**Vitis vinifera VIT_17s0000g03870 – Phosphatase PP2A regulatory subunit A/Splicing factor 3B subunit 1-like HEAT repeat domain-containing protein [D7SIX7]**

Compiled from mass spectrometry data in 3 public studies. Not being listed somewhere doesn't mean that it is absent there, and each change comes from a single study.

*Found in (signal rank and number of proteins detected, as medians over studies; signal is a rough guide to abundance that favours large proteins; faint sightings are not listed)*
• berry mesocarp  rank 220 of 1400 (1 study)
• berry skin  rank 330 of 1000 (1 study)
• young leaf (Vitis vinifera with Grapevine red blotch virus)  rank 620 of 2400 (1 study)
• berry skin (Vitis vinifera with Vitis berlandieri with Vitis riparia)  rank 400 of 1000 (1 study)
• young leaf  rank 650 of 2400 (1 study)
• leaf (Vitis vinifera with Grapevine red blotch virus)  rank 850 of 3000 (1 study)
• leaf  rank 980 of 2900 (1 study)
• leaf petiole (Vitis vinifera with Grapevine red blotch virus)  rank 2500 of 4000 (1 study)